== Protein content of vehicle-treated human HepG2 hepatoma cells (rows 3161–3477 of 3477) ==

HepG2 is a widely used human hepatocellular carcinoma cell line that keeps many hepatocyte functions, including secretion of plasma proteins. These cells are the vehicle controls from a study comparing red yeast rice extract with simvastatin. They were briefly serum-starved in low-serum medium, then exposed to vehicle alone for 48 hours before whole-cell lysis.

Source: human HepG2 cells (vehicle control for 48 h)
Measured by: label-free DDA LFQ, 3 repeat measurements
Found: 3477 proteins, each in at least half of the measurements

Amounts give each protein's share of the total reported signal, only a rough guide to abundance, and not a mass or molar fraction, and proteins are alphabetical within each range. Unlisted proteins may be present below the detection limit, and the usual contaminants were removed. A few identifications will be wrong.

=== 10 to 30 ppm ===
A2M (Alpha-2-macroglobulin)
A8K719 (Core-binding factor subunit beta)
AACS (Acetoacetyl-CoA synthetase)
ABI1 (Abl interactor 1)
AGTRAP (Type-1 angiotensin II receptor-associated protein)
ARIH2 (E3 ubiquitin-protein ligase ARIH2)
ARMC1 (Armadillo repeat-containing protein 1)
ATP6V0A1 (V-type proton ATPase subunit a)
B3KWE2 (cDNA FLJ42854 fis, clone BRHIP2008607, highly similar to Breast cancer anti-estrogen resistance protein 1)
CCDC9 (Coiled-coil domain-containing protein 9)
CDK7 (Cyclin-dependent kinase 7)
COG4 (Conserved oligomeric Golgi complex subunit 4)
COMMD10 (COMM domain-containing protein 10)
DGAT1 (Diacylglycerol O-acyltransferase 1)
DHRSX (Polyprenol dehydrogenase)
DNASE2 (Deoxyribonuclease-2-alpha)
EXOC5 (Exocyst complex component 5)
FAR1 (Fatty acyl-CoA reductase 1)
FKBP14 (Peptidyl-prolyl cis-trans isomerase FKBP14)
GBF1 (Golgi-specific brefeldin A-resistance guanine nucleotide exchange factor 1)
GPR89B (G protein-coupled receptor 89B isoform D)
GTF2E1 (General transcription factor IIE subunit 1)
HIF1AN (Hypoxia-inducible factor 1-alpha inhibitor)
HS1BP3 (HCLS1-binding protein 3)
HS2ST1 (Heparan sulfate 2-O-sulfotransferase 1)
HSPA13 (Heat shock 70 kDa protein 13)
IMMT (MICOS complex subunit MIC60)
IMP4 (U3 small nucleolar ribonucleoprotein protein IMP4)
KDM2A (Lysine-specific demethylase 2A)
L3HYPDH (Trans-3-hydroxy-L-proline dehydratase)
LARP7 (La-related protein 7)
LPIN1 (Phosphatidate phosphatase LPIN1)
MCFD2 (Multiple coagulation factor deficiency protein 2)
MELTF (Melanotransferrin)
MICAL1 ([F-actin]-monooxygenase MICAL1)
MIPEP (Mitochondrial intermediate peptidase)
MOCS3 (Adenylyltransferase and sulfurtransferase MOCS3)
MRPL58 (Large ribosomal subunit protein mL62)
ND1 (NADH-ubiquinone oxidoreductase chain 1)
NFIC (Nuclear factor 1 C-type)
NTPCR (Cancer-related nucleoside-triphosphatase)
NUP35 (Nucleoporin NUP35)
PDZD11 (PDZ domain-containing protein 11)
PEX16 (Peroxisomal membrane protein PEX16)
PLIN2 (Perilipin-2)
PLPP1 (Phospholipid phosphatase 1)
POLR1E (DNA-directed RNA polymerase I subunit RPA49)
PPIP5K2 (Inositol hexakisphosphate and diphosphoinositol-pentakisphosphate kinase 2)
PREPL (Prolyl endopeptidase-like)
PRKCI (Protein kinase C iota type)
PSME3IP1 (PSME3-interacting protein)
PTP4A2 (Protein tyrosine phosphatase type IVA 2)
RAB3D (Ras-related protein Rab-3D)
RAB43 (Ras-related protein Rab-43)
RABL3 (Rab-like protein 3)
RBM4B (RNA-binding protein 4B)
RCC1L (RCC1-like G exchanging factor-like protein)
RDH13 (Retinol dehydrogenase 13)
RIMOC1 (RAB7A-interacting MON1-CCZ1 complex subunit 1)
RPP40 (Ribonuclease P protein subunit p40)
SELENOO (Protein adenylyltransferase SelO, mitochondrial)
SLC33A1 (Acetyl-coenzyme A transporter 1)
SLC39A1 (Solute carrier family 39 member 1)
SRPK2 (SRSF protein kinase 2)
STK26 (Serine/threonine-protein kinase 26)
STMN3 (Stathmin-3)
TBC1D2 (TBC1 domain family member 2A)
THG1L (Probable tRNA(His) guanylyltransferase)
TIA1 (Cytotoxic granule associated RNA binding protein TIA1)
TIMM21 (Mitochondrial import inner membrane translocase subunit Tim21)
TIMM23 (Mitochondrial import inner membrane translocase subunit Tim23)
TM7SF2 (Delta(14)-sterol reductase TM7SF2)
TMEM201 (Transmembrane protein 201)
TMEM263 (Transmembrane protein 263)
TMEM70 (Transmembrane protein 70, mitochondrial)
TRIM22 (RING-type E3 ubiquitin transferase)
TTI2 (TELO2-interacting protein 2)
TUBGCP3 (Gamma-tubulin complex component 3)
UCK2 (Uridine-cytidine kinase 2)
UPF3B (Regulator of nonsense transcripts 3B)
USP11 (Ubiquitin carboxyl-terminal hydrolase 11)
UTP3 (Something about silencing protein 10)
VKORC1L1 (Vitamin K epoxide reductase complex subunit 1-like protein 1)
VPS53 (Vacuolar protein sorting-associated protein 53 homolog)
WDR6 (tRNA (34-2'-O)-methyltransferase regulator WDR6)
ZNF512B (Zinc finger protein 512B)
ZNF622 (Cytoplasmic 60S subunit biogenesis factor ZNF622)
ZNF629 (Zinc finger protein 629)
ZNRD2 (Protein ZNRD2)

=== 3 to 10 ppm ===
AFAP1L2 (Actin filament-associated protein 1-like 2)
AKAP8 (A-kinase anchor protein 8)
AKT1S1 (Proline-rich AKT1 substrate 1)
AKT2 (RAC-beta serine/threonine-protein kinase)
APOBEC3G (DNA dC->dU-editing enzyme APOBEC-3G)
ARL8A (ADP-ribosylation factor-like protein 8A)
ARMC9 (LisH domain-containing protein ARMC9)
ARMH3 (Armadillo-like helical domain-containing protein 3)
ARMT1 (Damage-control phosphatase ARMT1)
ATG16L1 (Autophagy-related protein 16-1)
ATG4B (Cysteine protease ATG4B)
ATL1 (Atlastin-1)
B3GLCT (Beta-1,3-glucosyltransferase)
B7Z532 (60 kDa heat shock protein, mitochondrial)
B7Z5A7 (cDNA FLJ57557, highly similar to Solute carrier family 2, facilitated glucose transporter member 3)
BACC1 (BPTF-associated chromatin complex component 1)
BAG5 (BAG family molecular chaperone regulator 5)
BAK (Bcl-2 homologous antagonist/killer)
BCAT1 (Branched-chain-amino-acid aminotransferase, cytosolic)
BCKDHB (2-oxoisovalerate dehydrogenase subunit beta, mitochondrial)
BIRC6 (Dual E2 ubiquitin-conjugating enzyme/E3 ubiquitin-protein ligase BIRC6)
BNIP3 (BCL2/adenovirus E1B 19 kDa protein-interacting protein 3)
C11orf98 (Uncharacterized protein C11orf98)
C9orf78 (Splicing factor C9orf78)
CAMK1 (Calcium/calmodulin-dependent protein kinase type 1)
CASP8 (Caspase-8)
CC2D1A (Coiled-coil and C2 domain-containing protein 1A)
CDC27 (Cell division cycle protein 27 homolog)
CDK2/CDK3 (Cyclin-dependent kinase 2)
CDKN2C (Cyclin-dependent kinase 4 inhibitor C)
CFAP20 (Cilia- and flagella-associated protein 20)
CHMP3 (Charged multivesicular body protein 3)
CHRAC1 (Chromatin accessibility complex protein 1)
CLCN7 (H(+)/Cl(-) exchange transporter 7)
CMTM7 (CKLF-like MARVEL transmembrane domain-containing protein 7)
COX7C (Cytochrome c oxidase subunit 7C, mitochondrial)
CTSL (Procathepsin L)
CXorf38 (Uncharacterized protein CXorf38)
D2HGDH (D-2-hydroxyglutarate dehydrogenase, mitochondrial)
DCUN1D5 (DCN1-like protein 5)
DERL2/DERL3 (Derlin-2)
DHX8 (ATP-dependent RNA helicase DHX8)
DNMBP (Dynamin-binding protein)
DOCK9 (Dedicator of cytokinesis 9)
DOHH (Deoxyhypusine hydroxylase)
EDC3 (Enhancer of mRNA-decapping protein 3)
EFL1 (Elongation factor-like 1)
EHBP1L1 (EH domain-binding protein 1-like protein 1)
ELMOD2 (ELMO domain-containing protein 2)
ELOA (Elongin-A)
ELP2 (Elongator complex protein 2)
EPN2 (Epsin 2)
EPS15 (Epidermal growth factor receptor substrate 15)
EXOSC5 (Exosome complex component RRP46)
EXOSC8 (Exosome complex component RRP43)
FAM210A (Protein FAM210A)
FAM210B (Protein FAM210B, mitochondrial)
FAM91A1 (Protein FAM91A1)
FKBP7 (Peptidyl-prolyl cis-trans isomerase FKBP7)
FMNL3 (Formin-like protein 3)
FNDC3A (Fibronectin type-III domain-containing protein 3A)
FUT8 (Alpha-(1,6)-fucosyltransferase)
GABARAPL2 (Gamma-aminobutyric acid receptor-associated protein-like 2)
GAK (Cyclin-G-associated kinase)
GATD1 (Glutamine amidotransferase-like class 1 domain-containing protein 1)
GET4 (Golgi to ER traffic protein 4 homolog)
GLA (Alpha-galactosidase A)
GOLGA7 (Golgin subfamily A member 7)
GPX7 (Glutathione peroxidase 7)
GSKIP (GSK3B-interacting protein)
GTF3C2 (General transcription factor 3C polypeptide 2)
GUSB (Beta-glucuronidase)
HECTD3 (E3 ubiquitin-protein ligase HECTD3)
HERC5 (E3 ISG15--protein ligase HERC5)
HNRNPL (Heterogeneous nuclear ribonucleoprotein L)
HSD17B11 (Estradiol 17-beta-dehydrogenase 11)
HSD17B7 (3-keto-steroid reductase/17-beta-hydroxysteroid dehydrogenase 7)
HSDL1 (Inactive hydroxysteroid dehydrogenase-like protein 1)
IL18 (Interleukin-18)
INTS1 (Integrator complex subunit 1)
IWS1 (Protein IWS1 homolog)
KAT7 (Histone acetyltransferase)
KIF13B/KIF13A (Kinesin-like protein KIF13B)
LEMD3 (Inner nuclear membrane protein Man1)
LPGAT1 (Acyl-CoA:lysophosphatidylglycerol acyltransferase 1)
LSM14B (Protein LSM14 homolog B)
LTBR (Tumor necrosis factor receptor superfamily member 3)
LTF (Lactotransferrin)
MAPK12 (Mitogen-activated protein kinase 12)
MAPRE2 (Microtubule-associated protein RP/EB family member 2)
MAZ (Myc-associated zinc finger protein)
MBD2 (Methyl-CpG-binding domain protein 2)
MGAT2 (Alpha-1,6-mannosyl-glycoprotein 2-beta-N-acetylglucosaminyltransferase)
MGAT4B (Alpha-1,3-mannosyl-glycoprotein 4-beta-N-acetylglucosaminyltransferase B)
MGLL (Monoglyceride lipase)
MGRN1 (E3 ubiquitin-protein ligase MGRN1)
MICU1 (Calcium uptake protein 1, mitochondrial)
MICU2 (Calcium uptake protein 2, mitochondrial)
MINPP1 (Multiple inositol polyphosphate phosphatase 1)
MKKS (Alternative protein MKKS)
MMAB (Corrinoid adenosyltransferase MMAB)
MRPL54 (Large ribosomal subunit protein mL54)
MRPS10 (Small ribosomal subunit protein uS10m)
MRPS21 (Small ribosomal subunit protein bS21m)
MSTO1 (Protein misato homolog 1)
MX2 (Interferon-induced GTP-binding protein Mx2)
MYD88 (Myeloid differentiation primary response protein MyD88)
MYO1D (Unconventional myosin-Id)
NBAS (NBAS subunit of NRZ tethering complex)
NCAPG (Condensin complex subunit 3)
NCBP3 (Nuclear cap-binding protein subunit 3)
NCK1 (SH2/SH3 adapter protein NCK1)
NISCH (Nischarin)
NOM1 (Nucleolar MIF4G domain-containing protein 1)
NSRP1 (Nuclear speckle splicing regulatory protein 1)
NTAN1 (Protein N-terminal asparagine amidohydrolase)
NUDT9 (ADP-ribose pyrophosphatase, mitochondrial)
NUP58 (Nucleoporin 58)
NXT1/NXT2 (NTF2-related export protein 1)
OGFOD1 (Prolyl 3-hydroxylase OGFOD1)
OTUD6B (Deubiquitinase OTUD6B)
OXSM (3-oxoacyl-[acyl-carrier-protein] synthase, mitochondrial)
PACSIN3 (Protein kinase C and casein kinase substrate in neurons protein 3)
PAIP2 (Polyadenylate-binding protein-interacting protein 2)
PALS2 (Protein PALS2)
PAPOLA (Poly(A) polymerase alpha)
PCBP2 (Poly(rC)-binding protein 2)
PDK3 ([Pyruvate dehydrogenase (acetyl-transferring)] kinase isozyme 3, mitochondrial)
PFDN6 (Prefoldin subunit 6)
PIH1D1 (PIH1 domain-containing protein 1)
PIP4P1 (Type 1 phosphatidylinositol 4,5-bisphosphate 4-phosphatase)
POLD1 (DNA polymerase delta catalytic subunit)
POLD2 (DNA polymerase delta subunit 2)
POLR2G (DNA-directed RNA polymerase II subunit RPB7)
POLR2L (DNA-directed RNA polymerases I, II, and III subunit RPABC5)
PRKAB1 (5'-AMP-activated protein kinase subunit beta-1)
PRKACB (cAMP-dependent protein kinase catalytic subunit beta)
PSEN1 (Presenilin-1)
PTDSS2 (Phosphatidylserine synthase 2)
PTPRJ (Receptor-type tyrosine-protein phosphatase eta)
PUM2 (Pumilio homolog 2)
Q86X69 (Paraoxonase)
RAB23 (Ras-related protein Rab-23)
RANBP9 (Ran-binding protein 9)
RARS2 (Probable arginine--tRNA ligase, mitochondrial)
RBM12B (RNA-binding protein 12B)
REPS1 (RalBP1-associated Eps domain-containing protein 1)
REXO4 (RNA exonuclease 4)
RP2 (Protein XRP2)
RPF1 (Ribosome production factor 1)
RPIA (Ribose-5-phosphate isomerase)
RSRC2 (Arginine/serine-rich coiled-coil protein 2)
RTL8B/RTL8C/RTL8A (Retrotransposon Gag-like protein 8B)
RWDD1 (RWD domain-containing protein 1)
SAFB2 (Scaffold attachment factor B2)
SAMD4B (Protein Smaug homolog 2)
SAP30BP (SAP30-binding protein)
SCAF8 (SR-related and CTD-associated factor 8)
SCLY (Selenocysteine lyase)
SDSL (Serine dehydratase-like)
SEC24B (Protein transport protein Sec24B)
SEMA4B (Semaphorin-4B)
SENP3 (Sentrin-specific protease 3)
SERPINE2 (Glia-derived nexin)
SHOC2 (Leucine-rich repeat protein SHOC-2)
SIL1 (Nucleotide exchange factor SIL1)
SLC12A4 (Solute carrier family 12 member 4)
SLC25A10 (Mitochondrial dicarboxylate carrier)
SLC25A20 (Mitochondrial carnitine/acylcarnitine carrier protein)
SLC2A6 (Solute carrier family 2, facilitated glucose transporter member 6)
SLC39A14 (Metal cation symporter ZIP14)
SLC44A2 (Choline transporter-like protein 2)
SLC7A1 (High affinity cationic amino acid transporter 1)
SMPD4 (Sphingomyelin phosphodiesterase 4)
SPATS2 (Spermatogenesis-associated serine-rich protein 2)
STRN4 (Striatin-4)
STX17 (Syntaxin 17)
SULF2 (Extracellular sulfatase Sulf-2)
SURF2 (Surfeit locus protein 2)
SYF2 (Pre-mRNA-splicing factor SYF2)
TBC1D10B (TBC1 domain family member 10B)
TBC1D24 (TBC1 domain family member 24)
TBC1D5 (TBC1 domain family member 5)
TERF2IP (Telomeric repeat-binding factor 2-interacting protein 1)
TFIP11 (Tuftelin-interacting protein 11)
TFPI2 (Tissue factor pathway inhibitor 2)
TFRC (Transferrin receptor protein 1)
TGFB1 (Transforming growth factor beta-1 proprotein)
TIMM10B (Mitochondrial import inner membrane translocase subunit Tim10 B)
TIMM13 (Mitochondrial import inner membrane translocase subunit Tim13)
TIMM29 (Mitochondrial import inner membrane translocase subunit Tim29)
TMSB10 (Thymosin beta-10)
TNS3 (Tensin-3)
TOR1A (Torsin-1A)
TOX4/TOX3 (TOX high mobility group box family member 4)
TPM2 (Tropomyosin beta chain)
TRAF2 (TNF receptor-associated factor 2)
TRAPPC5 (Trafficking protein particle complex subunit 5)
TRIM32 (E3 ubiquitin-protein ligase TRIM32)
TRIM56 (E3 ubiquitin-protein ligase TRIM56)
TRIP4 (Activating signal cointegrator 1)
TRPT1 (tRNA 2'-phosphotransferase 1)
TRUB1 (Pseudouridylate synthase TRUB1)
TSR2 (Pre-rRNA-processing protein TSR2 homolog)
TTC19 (Tetratricopeptide repeat protein 19, mitochondrial)
TTC4 (Tetratricopeptide repeat protein 4)
TUBB4A (Tubulin beta-4A chain)
TYMS (Thymidylate synthase)
UBAC2 (Ubiquitin-associated domain-containing protein 2)
UBE2H (Ubiquitin-conjugating enzyme E2 H)
UFSP2 (Ufm1-specific protease 2)
UNC93B1 (Protein unc-93 homolog B1)
UPP1 (Uridine phosphorylase 1)
USP19 (ubiquitinyl hydrolase 1)
USP48 (Ubiquitin carboxyl-terminal hydrolase 48)
UTP11 (Probable U3 small nucleolar RNA-associated protein 11)
UTP25 (U3 small nucleolar RNA-associated protein 25 homolog)
WDR13 (WD repeat-containing protein 13)
WDR4 (tRNA (guanine-N(7)-)-methyltransferase non-catalytic subunit WDR4)
WDR74 (WD repeat-containing protein 74)
ZC3H11A (Zinc finger CCCH domain-containing protein 11A)
ZC3HC1 (Zinc finger C3HC-type protein 1)
ZMYND8 (MYND-type zinc finger-containing chromatin reader ZMYND8)
ZNF787 (Zinc finger protein 787)
ZNFX1 (NFX1-type zinc finger-containing protein 1)

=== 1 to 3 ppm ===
ALG11 (GDP-Man:Man(3)GlcNAc(2)-PP-Dol alpha-1,2-mannosyltransferase)
CMTM6 (CKLF-like MARVEL transmembrane domain-containing protein 6)
H1-3 (Histone H1.3)